## Staphylococcus aureus glmS (Glutamine--fructose-6-phosphate aminotransferase [isomerizing])

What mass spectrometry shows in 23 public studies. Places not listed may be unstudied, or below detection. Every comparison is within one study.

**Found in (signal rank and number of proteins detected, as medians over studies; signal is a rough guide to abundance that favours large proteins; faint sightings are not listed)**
• cultured cells [no. 98 of 1300 (20 studies, middle half 71 to 140)]

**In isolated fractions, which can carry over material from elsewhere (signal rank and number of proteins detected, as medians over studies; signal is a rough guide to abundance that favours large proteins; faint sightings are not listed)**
• cultured cells, insoluble fraction [no. 35 of 600 (1 study)]
• cultured cells, cell surface [no. 65 of 750 (1 study)]
• cultured cells, culture medium [no. 160 of 1000 (2 studies, 80 to 240)]
• cultured cells, cytoplasm [no. 140 of 730 (1 study)]

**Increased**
• Staphylococcus aureus USA300 JE2 transposon mutants grown overnight in Todd Hewitt broth | Stk1 (pknB) disruption vs control sdrE disruption | 1.8-fold (n=4)
• Staphylococcus aureus JE2 (MRSA) cultures grown on agar | growth in milk vs growth on bovine serum | 1.8-fold (n=5)

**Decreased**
• Staphylococcus aureus Newman cells recovered from titanium discs after 24 h | nanopillar surface NW-850-5 vs smooth titanium control surface | 1.7-fold (n=3)
• S. aureus Newman cultured in TSB | crizotinib (0.5x MIC, 1 h) vs untreated | 2.3-fold (n=3)
• S. aureus Newman cultured in TSB | crizotinib (0.5x MIC, 2 h) vs untreated | 1.5-fold (n=3)
• Staphylococcus aureus USA300 LAC wild-type cells grown in TSB | 500 µM 2,2-dipyridyl (6 h) vs untreated | 2.9-fold (n=3)
• secreted proteins from Staphylococcus aureus USA300 LAC cultures grown in TSB | 6 h vs 3 h of growth | 4.1-fold (n=4)
• Staphylococcus aureus JE2 (MRSA) cultures grown on agar | growth on bovine serum vs growth on BHI | 2.9-fold (n=5)
• Staphylococcus aureus JE2 (MRSA) cultures grown on agar | growth in milk vs growth on BHI | 1.7-fold (n=5)
• Staphylococcus aureus NCTC 8325 bacteria adhered to 3D-printed Ti-6Al-4V ELI surfaces for 8 h | TiO2 nanotube surface vs plain 3D-printed titanium surface | 1.6-fold (n=3)